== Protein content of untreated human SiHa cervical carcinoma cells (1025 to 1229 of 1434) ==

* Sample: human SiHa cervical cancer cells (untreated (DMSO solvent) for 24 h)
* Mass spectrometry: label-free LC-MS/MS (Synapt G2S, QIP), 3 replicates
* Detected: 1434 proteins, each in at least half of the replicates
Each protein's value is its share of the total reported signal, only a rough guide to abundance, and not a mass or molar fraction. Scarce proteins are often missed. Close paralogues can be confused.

PICALM [Q13492]: 120 ppm; PPP5C [P53041]: 120 ppm; HIBADH [P31937]: 120 ppm; NUDT21 [O43809]: 120 ppm; RHOC [P08134]: 120 ppm; AHSA1 [O95433]: 120 ppm; HINT1 [P49773]: 120 ppm; OXSR1 [O95747]: 120 ppm; PPME1 [Q9Y570]: 120 ppm; STRBP [Q96SI9]: 120 ppm; SNRPA1 [P09661]: 120 ppm; CALML3 [P27482]: 120 ppm; SF3A3 [Q12874]: 120 ppm; RNF114 [Q9Y508]: 120 ppm; AP2M1 [Q96CW1]: 120 ppm; TMOD3 [Q9NYL9]: 120 ppm; DYNC1LI2 [O43237]: 120 ppm; RPL37A [P61513]: 120 ppm; NAP1L4 [Q99733]: 120 ppm; PPM1G [O15355]: 120 ppm; G3BP2 [Q9UN86]: 120 ppm; C3 [P01024]: 120 ppm; DFFA [O00273]: 110 ppm; PAFAH1B2 [P68402]: 110 ppm; DNAJB1 [P25685]: 110 ppm.
XPNPEP1 [Q9NQW7]: 110 ppm; RPRD1B [Q9NQG5]: 110 ppm; PABPC5 [Q96DU9]: 110 ppm; AIMP1 [Q12904]: 110 ppm; LRRC47 [Q8N1G4]: 110 ppm; DNM1L [O00429]: 110 ppm; HLA-E [P13747]: 110 ppm; SEC13 [P55735]: 110 ppm; AHCYL1 [O43865]: 110 ppm; FANCI [Q9NVI1]: 110 ppm; WASHC4 [Q2M389]: 110 ppm; HMGB2 [P26583]: 110 ppm; XPOT [O43592]: 110 ppm; FANCM [Q8IYD8]: 110 ppm; ANP32CP [O43423]: 110 ppm; KRT35 [Q92764]: 110 ppm; TPD52L1 [Q16890]: 110 ppm; SSBP1 [Q04837]: 110 ppm; RBM17 [Q96I25]: 110 ppm; ALDOC [P09972]: 110 ppm; TBCB [Q99426]: 110 ppm; CPSF6 [Q16630]: 110 ppm; JPT2 [Q9H910]: 110 ppm; UBE2M [P61081]: 110 ppm; RAB15 [P59190]: 110 ppm.
RPL36A [P83881]: 110 ppm; RPL36AL [Q969Q0]: 110 ppm; SNRPGP15 [A8MWD9]: 110 ppm; SNRPG [P62308]: 110 ppm; CIAPIN1 [Q6FI81]: 110 ppm; APEX1 [P27695]: 110 ppm; TCEA1 [P23193]: 110 ppm; CANX [P27824]: 110 ppm; COPS3 [Q9UNS2]: 100 ppm; NDUFV2 [P19404]: 100 ppm; NAPB [Q9H115]: 100 ppm; ACAT2 [Q9BWD1]: 100 ppm; OXCT2 [Q9BYC2]: 100 ppm; GRB2 [P62993]: 100 ppm; CTSB [P07858]: 100 ppm; NUCB2 [P80303]: 100 ppm; ALYREF [Q86V81]: 100 ppm; PABPN1 [Q86U42]: 100 ppm; BAG6 [P46379]: 100 ppm; NUP205 [Q92621]: 100 ppm; MSH2 [P43246]: 100 ppm; COPE [O14579]: 100 ppm; TIMM13 [Q9Y5L4]: 100 ppm; HERC4 [Q5GLZ8]: 99 ppm; TIAL1 [Q01085]: 99 ppm.
SEC24C [P53992]: 99 ppm; MYDGF [Q969H8]: 99 ppm; PDHA2 [P29803]: 99 ppm; CDC42 [P60953]: 98 ppm; ARPC1B [O15143]: 98 ppm; KRT80 [Q6KB66]: 98 ppm; NPLOC4 [Q8TAT6]: 98 ppm; CAPNS1 [P04632]: 98 ppm; MTA1 [Q13330]: 98 ppm; CORO1B [Q9BR76]: 97 ppm; PRPS1 [P60891]: 97 ppm; RBM3 [P98179]: 97 ppm; SMU1 [Q2TAY7]: 97 ppm; ABHD14B [Q96IU4]: 96 ppm; SH3BGRL3 [Q9H299]: 96 ppm; SETD3 [Q86TU7]: 95 ppm; RPL10L [Q96L21]: 95 ppm; HLA-C [P10321]: 94 ppm; SNAP91 [O60641]: 94 ppm; MTA2 [O94776]: 94 ppm; UFD1 [Q92890]: 93 ppm; DNM2 [P50570]: 93 ppm; GFAP [P14136]: 92 ppm; SUCLA2 [Q9P2R7]: 92 ppm; COBLL1 [Q53SF7]: 92 ppm.
ARPC5 [O15511]: 92 ppm; USP14 [P54578]: 92 ppm; PCMT1 [P22061]: 91 ppm; PRKAR2A [P13861]: 91 ppm; SUMF2 [Q8NBJ7]: 91 ppm; LUC7L [Q9NQ29]: 91 ppm; BANF1 [O75531]: 91 ppm; GSTK1 [Q9Y2Q3]: 90 ppm; INTS3 [Q68E01]: 89 ppm; TXNRD2 [Q9NNW7]: 89 ppm; CLUH [O75153]: 89 ppm; RCC1 [P18754]: 89 ppm; GGCT [O75223]: 88 ppm; MAT2B [Q9NZL9]: 88 ppm; AIMP2 [Q13155]: 88 ppm; PARN [O95453]: 88 ppm; CCN1 [O00622]: 88 ppm; CDKN2A [P42771]: 88 ppm; GRWD1 [Q9BQ67]: 87 ppm; TRNT1 [Q96Q11]: 87 ppm; ESYT1 [Q9BSJ8]: 87 ppm; DDX18 [Q9NVP1]: 87 ppm; MESD [Q14696]: 86 ppm; GNPDA2 [Q8TDQ7]: 86 ppm; RAB30 [Q15771]: 86 ppm.
CNDP2 [Q96KP4]: 84 ppm; RAB14 [P61106]: 84 ppm; U2AF1 [Q01081]: 84 ppm; RAB13 [P51153]: 84 ppm; PARS2 [Q7L3T8]: 84 ppm; UBE2I [P63279]: 83 ppm; CRTAP [O75718]: 83 ppm; SF3B6 [Q9Y3B4]: 83 ppm; EPS8L2 [Q9H6S3]: 83 ppm; PAK2 [Q13177]: 82 ppm; HLA-H [P01893]: 82 ppm; RAB6A [P20340]: 82 ppm; HLA-B [P01889]: 82 ppm; ARHGAP1 [Q07960]: 81 ppm; UBE2L3 [P68036]: 81 ppm; ZYX [Q15942]: 81 ppm; WDR70 [Q9NW82]: 81 ppm; CELF1 [Q92879]: 81 ppm; ETHE1 [O95571]: 80 ppm; STOM [P27105]: 80 ppm; COL18A1 [P39060]: 80 ppm; PAPSS1 [O43252]: 80 ppm; CTPS2 [Q9NRF8]: 80 ppm; TES [Q9UGI8]: 80 ppm; HSDL2 [Q6YN16]: 80 ppm.
CPNE6 [O95741]: 80 ppm; SF3B2 [Q13435]: 80 ppm; P3H1 [Q32P28]: 79 ppm; NCK1 [P16333]: 79 ppm; PRPSAP2 [O60256]: 79 ppm; ATP6V1B2 [P21281]: 79 ppm; GSDMD [P57764]: 79 ppm; PRMT5 [O14744]: 79 ppm; BTF3 [P20290]: 78 ppm; PSMB4 [P28070]: 78 ppm; MAPK3 [P27361]: 78 ppm; BLVRA [P53004]: 77 ppm; MARCKS [P29966]: 77 ppm; SNRPC [P09234]: 77 ppm; YAP1 [P46937]: 77 ppm; PPID [Q08752]: 77 ppm; CUTA [O60888]: 76 ppm; EIF2AK2 [P19525]: 76 ppm; MYG1 [Q9HB07]: 76 ppm; GNAI2 [P04899]: 76 ppm; PITPNA [Q00169]: 76 ppm; RAB39B [Q96DA2]: 76 ppm; DDTL [A6NHG4]: 76 ppm; WDR12 [Q9GZL7]: 75 ppm; IGBP1 [P78318]: 75 ppm.
RAB12 [Q6IQ22]: 75 ppm; CLIC4 [Q9Y696]: 75 ppm; NCALD [P61601]: 75 ppm; CSK [P41240]: 74 ppm; SNTB2 [Q13425]: 74 ppm; CTPS1 [P17812]: 74 ppm; AIFM1 [O95831]: 74 ppm; CCAR1 [Q8IX12]: 74 ppm; CPNE2 [Q96FN4]: 74 ppm; CDK1 [P06493]: 73 ppm; SRSF12 [Q8WXF0]: 73 ppm; CNBP [P62633]: 73 ppm; FAM98B [Q52LJ0]: 73 ppm; CPM [P14384]: 73 ppm; UGDH [O60701]: 72 ppm; FIGNL1 [Q6PIW4]: 72 ppm; HP1BP3 [Q5SSJ5]: 72 ppm; DRG1 [Q9Y295]: 72 ppm; PSMD14 [O00487]: 72 ppm; CPNE7 [Q9UBL6]: 72 ppm; PAFAH1B3 [Q15102]: 72 ppm; PMPCB [O75439]: 71 ppm; BLMH [Q13867]: 71 ppm; VBP1 [P61758]: 71 ppm; FSCN1 [Q16658]: 71 ppm.
EPHX1 [P07099]: 70 ppm; EIF3K [Q9UBQ5]: 70 ppm; GSN [P06396]: 70 ppm; RAB3A [P20336]: 70 ppm; EEF1E1 [O43324]: 70 ppm.